# Metabolites identified in frozen walnut (Juglans regia) by positive-mode LC-MS/MS

Frozen walnut kernels were extracted with ethanol, using a standard global foodomics protocol, and analysed by reverse-phase liquid chromatography with tandem mass spectrometry in positive ion mode. Compounds were named by matching fragment spectra to reference libraries, so only a small subset of the food's chemistry is identified.

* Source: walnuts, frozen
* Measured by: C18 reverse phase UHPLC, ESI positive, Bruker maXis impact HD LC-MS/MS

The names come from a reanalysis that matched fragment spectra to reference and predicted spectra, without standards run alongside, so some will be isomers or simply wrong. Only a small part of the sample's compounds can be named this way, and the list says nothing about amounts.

* Glycerophosphocholine
* N6-Threonylcarbamoyladenosine
* Phenylalanine
* Tryptophan
* Tyrosine

The aromatic amino acids phenylalanine, tyrosine and tryptophan were identified, together with glycerophosphocholine, a breakdown product of membrane phosphatidylcholine. N6-threonylcarbamoyladenosine is a modified nucleoside found in transfer RNA across all kingdoms of life.